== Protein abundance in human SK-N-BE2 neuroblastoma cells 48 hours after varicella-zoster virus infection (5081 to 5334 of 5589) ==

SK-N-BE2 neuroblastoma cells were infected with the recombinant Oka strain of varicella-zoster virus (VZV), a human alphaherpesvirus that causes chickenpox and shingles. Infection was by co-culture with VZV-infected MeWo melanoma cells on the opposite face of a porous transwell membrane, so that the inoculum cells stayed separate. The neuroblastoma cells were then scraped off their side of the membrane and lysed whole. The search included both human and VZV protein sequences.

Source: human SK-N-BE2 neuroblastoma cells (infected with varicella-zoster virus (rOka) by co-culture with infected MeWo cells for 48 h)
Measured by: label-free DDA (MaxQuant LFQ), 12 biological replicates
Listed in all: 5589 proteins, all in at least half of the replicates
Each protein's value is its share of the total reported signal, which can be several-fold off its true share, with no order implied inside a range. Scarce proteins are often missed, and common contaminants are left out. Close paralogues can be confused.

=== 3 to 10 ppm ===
ACOT8, Acyl-coenzyme A thioesterase 8
ADAM17, Disintegrin and metalloproteinase domain-containing protein 17
ADPRH, ADP-ribosylhydrolase ARH1
AGO3, Protein argonaute-3
ALG10/ALG10B, Dol-P-Glc:Glc(2)Man(9)GlcNAc(2)-PP-Dol alpha-1,2-glucosyltransferase
ALG13, UDP-N-acetylglucosamine transferase subunit ALG13
ALG3, Dol-P-Man:Man(5)GlcNAc(2)-PP-Dol alpha-1,3-mannosyltransferase
ALG6, Dolichyl pyrophosphate Man9GlcNAc2 alpha-1,3-glucosyltransferase
ANKRD40, Ankyrin repeat domain-containing protein 40
APC, Adenomatous polyposis coli protein
ARB2A, Cotranscriptional regulator ARB2A
ARHGAP12, Rho GTPase-activating protein 12
ARIH2, E3 ubiquitin-protein ligase ARIH2
ARMCX1, Armadillo repeat-containing X-linked protein 1
ARSB, Arylsulfatase B
ATAD5, ATPase family AAA domain-containing protein 5
ATG9A, Autophagy-related protein 9A
ATN1, Atrophin-1
ATP8A1, Phospholipid-transporting ATPase IA
ATR, Serine/threonine-protein kinase ATR
ATXN7L3B, Ataxin-7-like protein 3B
B3GALNT1, UDP-GalNAc:beta-1,3-N-acetylgalactosaminyltransferase 1
B4GALT3, Beta-1,4-galactosyltransferase 3
BAP1, Ubiquitin carboxyl-terminal hydrolase BAP1
BNIP3, BCL2/adenovirus E1B 19 kDa protein-interacting protein 3
C1orf21, Uncharacterized protein C1orf21
C3orf38, Uncharacterized protein C3orf38
C6orf120, UPF0669 protein C6orf120
CAAP1, Caspase activity and apoptosis inhibitor 1
CABIN1, Calcineurin-binding protein cabin-1
CACHD1, VWFA and cache domain-containing protein 1
CBR4, 3-oxoacyl-[acyl-carrier-protein] reductase
CCDC82, Coiled-coil domain-containing protein 82
CCDC85C, Coiled-coil domain-containing protein 85C
CDR2L, Cerebellar degeneration-related protein 2-like
CDT1, DNA replication factor Cdt1
CENPM, Centromere protein M
CENPO, Centromere protein O
CEP128, Centrosomal protein of 128 kDa
CHCHD1, Small ribosomal subunit protein mS37
CHEK2, Serine/threonine-protein kinase Chk2
CHML, Rab proteins geranylgeranyltransferase component A 2
CHST14, Carbohydrate sulfotransferase 14
CHTF8, Chromosome transmission fidelity protein 8 homolog
CLK2, Dual specificity protein kinase CLK2
CLK4, Dual specificity protein kinase CLK4
CNOT4, CCR4-NOT transcription complex subunit 4
COG1, Conserved oligomeric Golgi complex subunit 1
COG3, Conserved oligomeric Golgi complex subunit 3
COMMD6, COMM domain-containing protein 6
COPS7A, COP9 signalosome complex subunit 7a
COX11, Cytochrome c oxidase assembly protein COX11, mitochondrial
CRELD2, Protein disulfide isomerase CRELD2
CRIP1, Cysteine-rich protein 1
DAGLB, Diacylglycerol lipase-beta
DCP2, m7GpppN-mRNA hydrolase
DERA, Deoxyribose-phosphate aldolase
DHRS4, Dehydrogenase/reductase SDR family member 4
DKK1, Dickkopf-related protein 1
DOCK1, Dedicator of cytokinesis protein 1
DOT1L, Histone-lysine N-methyltransferase, H3 lysine-79 specific
DPY19L1, Protein C-mannosyl-transferase DPY19L1
DROSHA, Ribonuclease 3
ECD, Protein ecdysoneless homolog
EFNA5, Ephrin-A5
EML3, Echinoderm microtubule-associated protein-like 3
ERBIN, Erbin
ERICH1, Glutamate-rich protein 1
ESRRA, Steroid hormone receptor ERR1
F8A1, 40-kDa huntingtin-associated protein
FCHO2, F-BAR domain only protein 2
FOSL2, Fos-related antigen 2
FRMD3, FERM domain-containing protein 3
GALK2, N-acetylgalactosamine kinase
GAN, Gigaxonin
GCH1, GTP cyclohydrolase 1
GGA2, ADP-ribosylation factor-binding protein GGA2
GMEB1, Glucocorticoid modulatory element-binding protein 1
GMEB2, Glucocorticoid modulatory element-binding protein 2
GNAZ, Guanine nucleotide-binding protein G(z) subunit alpha
GREM1, Gremlin-1
GSDME, Gasdermin-E
GTF2H3, General transcription factor IIH subunit 3
GTF2H4, General transcription factor IIH subunit 4
HACD2, Very-long-chain (3R)-3-hydroxyacyl-CoA dehydratase 2
HAUS3, HAUS augmin-like complex subunit 3
HAUS4, HAUS augmin-like complex subunit 4
HAUS5, HAUS augmin-like complex subunit 5
HDAC8, Histone deacetylase 8
HDAC9, Histone deacetylase 9
HSPA2, Heat shock-related 70 kDa protein 2
ITGA1, Integrin alpha-1
JAK1, Tyrosine-protein kinase JAK1
JAM2, Junctional adhesion molecule B
JUND, Transcription factor JunD
KAT5, Histone acetyltransferase KAT5
KCTD15, BTB/POZ domain-containing protein KCTD15
KDM6A, Lysine-specific demethylase 6A
KDSR, 3-ketodihydrosphingosine reductase
KIF3C, Kinesin-like protein KIF3C
KIFAP3, Kinesin-associated protein 3
KLHL7, Kelch-like protein 7
LAGE3, EKC/KEOPS complex subunit LAGE3
LEPR, Leptin receptor
LMF2, Lipase maturation factor 2
LRCH1, Leucine-rich repeat and calponin homology domain-containing protein 1
LRR1, Leucine-rich repeat protein 1
LRRC42, Leucine-rich repeat-containing protein 42
LYRM2, LYR motif-containing protein 2
MACIR, Macrophage immunometabolism regulator
MAFG/MAFK, Transcription factor MafG
MAP2K3, Dual specificity mitogen-activated protein kinase kinase 3
MCL1, Induced myeloid leukemia cell differentiation protein Mcl-1
MED19, Mediator of RNA polymerase II transcription subunit 19
MED31, Mediator of RNA polymerase II transcription subunit 31
MED8, Mediator of RNA polymerase II transcription subunit 8
MEF2D, Myocyte-specific enhancer factor 2D
MELK, Maternal embryonic leucine zipper kinase
METTL2B, tRNA N(3)-cytidine methyltransferase METTL2B
MFSD10, Major facilitator superfamily domain-containing protein 10
MLLT10, Protein AF-10
MLLT6, Protein AF-17
MMS22L, Protein MMS22-like
MPV17, Mitochondrial inner membrane protein Mpv17
MSANTD2, Myb/SANT-like DNA-binding domain-containing protein 2
MTFR1, Mitochondrial fission regulator 1
MTG2, Mitochondrial ribosome-associated GTPase 2
MTX3, Metaxin-3
MYD88, Myeloid differentiation primary response protein MyD88
NCK2, Cytoplasmic protein NCK2
NEDD4L, E3 ubiquitin-protein ligase NEDD4-like
NFATC2IP, NFATC2-interacting protein
NHERF2, Na(+)/H(+) exchange regulatory cofactor NHE-RF2
NOL12, Nucleolar protein 12
NR2F6, Nuclear receptor subfamily 2 group F member 6
NRDE2, Nuclear exosome regulator NRDE2
NSG1, Neuronal vesicle trafficking-associated protein 1
NSMAF, Protein FAN
NSMCE2, E3 SUMO-protein ligase NSE2
NUB1, NEDD8 ultimate buster 1
OARD1, ADP-ribose glycohydrolase OARD1
OBSL1, Obscurin-like protein 1
OGFOD3, 2-oxoglutarate and iron-dependent oxygenase domain-containing protein 3
ORF14, ORF14 from Varicella-zoster virus
OTULINL, Inactive ubiquitin thioesterase OTULINL
PAM, Peptidyl-glycine alpha-amidating monooxygenase
PAPOLG, Poly(A) polymerase gamma
PCGF1, Polycomb group RING finger protein 1
PDCD2, Programmed cell death protein 2
PECR, Peroxisomal trans-2-enoyl-CoA reductase
PHC3, Polyhomeotic-like protein 3
PHKG2, Phosphorylase b kinase gamma catalytic chain, liver/testis isoform
PI4KA, Phosphatidylinositol 4-kinase alpha
PIAS4, E3 SUMO-protein ligase PIAS4
PIGO, GPI ethanolamine phosphate transferase 3, catalytic subunit
PITX1, Pituitary homeobox 1
PJA2, E3 ubiquitin-protein ligase Praja-2
PLXNA3, Plexin-A3
PNKD, Probable thioesterase PNKD
PNMA1, Paraneoplastic antigen Ma1
PPCS, Phosphopantothenate--cysteine ligase
PPP6R1, Serine/threonine-protein phosphatase 6 regulatory subunit 1
PPP6R2, Serine/threonine-protein phosphatase 6 regulatory subunit 2
PRMT7, Protein arginine N-methyltransferase 7
PRPF18, Pre-mRNA-splicing factor 18
PTBP2, Polypyrimidine tract-binding protein 2
PUDP, Pseudouridine-5'-phosphatase
RAB39B, Ras-related protein Rab-39B
RAD18, E3 ubiquitin-protein ligase RAD18
RAP1GAP2, Rap1 GTPase-activating protein 2
RARS2, Probable arginine--tRNA ligase, mitochondrial
RBM15B, Putative RNA-binding protein 15B
RBMS3, RNA-binding motif, single-stranded-interacting protein 3
RETSAT, All-trans-retinol 13,14-reductase
RFX7, DNA-binding protein RFX7
RIPOR1, Rho family-interacting cell polarization regulator 1
RNF170, E3 ubiquitin-protein ligase RNF170
RNF185, E3 ubiquitin-protein ligase RNF185
RRM2B, Ribonucleoside-diphosphate reductase subunit M2 B
RUNX1T1, Protein CBFA2T1
SC5D, Lathosterol oxidase
SCAI, Protein SCAI
SCD5, Stearoyl-CoA desaturase 5
SECISBP2, Selenocysteine insertion sequence-binding protein 2
SELENOF, Selenoprotein F
SEMA4C, Semaphorin-4C
SGF29, SAGA-associated factor 29
SH3BP1, SH3 domain-binding protein 1
SLC16A3, Monocarboxylate transporter 4
SLC25A29, Mitochondrial basic amino acids transporter
SLC25A40, Mitochondrial glutathione transporter SLC25A40
SLC25A44, Solute carrier family 25 member 44
SLC30A5, Proton-coupled zinc antiporter SLC30A5
SLC37A4, Glucose-6-phosphate exchanger SLC37A4
SLC41A3, Solute carrier family 41 member 3
SLC4A2, Anion exchange protein 2
SLC6A6, Sodium- and chloride-dependent taurine transporter
SLC7A14, Solute carrier family 7 member 14
SLC8A1, Sodium/calcium exchanger 1
SMG5, Nonsense-mediated mRNA decay factor SMG5
SP2, Transcription factor Sp2
SPIRE1, Protein spire homolog 1
SPRYD7, SPRY domain-containing protein 7
SRA1, Steroid receptor RNA activator 1
SRSF8, Serine/arginine-rich splicing factor 8
SS18L1, Calcium-responsive transactivator
SYNE3, Nesprin-3
SYNGR2, Synaptogyrin-2
SYPL1, Synaptophysin-like protein 1
TADA1, Transcriptional adapter 1
TAF12, Transcription initiation factor TFIID subunit 12
TAF1B, TATA box-binding protein-associated factor RNA polymerase I subunit B
TAOK2, Serine/threonine-protein kinase TAO2
TARBP1, tRNA (guanosine(18)-2'-O)-methyltransferase TARBP1
TBC1D22A, TBC1 domain family member 22A
TBX2, T-box transcription factor TBX2
TERF1, Telomeric repeat-binding factor 1
THTPA, Thiamine-triphosphatase
TIMM17B, Mitochondrial import inner membrane translocase subunit Tim17-B
TJAP1, Tight junction-associated protein 1
TMEM167A, Protein kish-A
TMEM208, Transmembrane protein 208
TMLHE, Trimethyllysine dioxygenase, mitochondrial
TNIP1, TNFAIP3-interacting protein 1
TOMM5, Mitochondrial import receptor subunit TOM5 homolog
TOMM6, Mitochondrial import receptor subunit TOM6 homolog
TP53BP2, Apoptosis-stimulating of p53 protein 2
TRAF6, TNF receptor-associated factor 6
TRIM32, E3 ubiquitin-protein ligase TRIM32
TRIQK, Triple QxxK/R motif-containing protein
TRMT13, tRNA:m(4)X modification enzyme TRM13 homolog
TRMU, Mitochondrial tRNA-specific 2-thiouridylase 1
TSEN15, tRNA-splicing endonuclease subunit Sen15
TSPYL1, Testis-specific Y-encoded-like protein 1
TTC13, Tetratricopeptide repeat protein 13
TXNDC15, Thioredoxin domain-containing protein 15
TYW1, S-adenosyl-L-methionine-dependent tRNA 4-demethylwyosine synthase TYW1
UBTD2, Ubiquitin domain-containing protein 2
URM1, Ubiquitin-related modifier 1
USP4, Ubiquitin carboxyl-terminal hydrolase 4
VANGL2, Vang-like protein 2
VAT1L, Synaptic vesicle membrane protein VAT-1 homolog-like
VPS37A, Vacuolar protein sorting-associated protein 37A
VPS37B, Vacuolar protein sorting-associated protein 37B
WDR54, WD repeat-containing protein 54
YEATS2, YEATS domain-containing protein 2
ZBTB8OS, Protein archease
ZCCHC7, Zinc finger CCHC domain-containing protein 7
ZFC3H1, Zinc finger C3H1 domain-containing protein
ZNF106, Zinc finger protein 106
ZNF24, Zinc finger protein 24
ZNF618, Zinc finger protein 618
ZNFX1, NFX1-type zinc finger-containing protein 1
ZWINT, Outer kinetochore KNL1 complex subunit ZWINT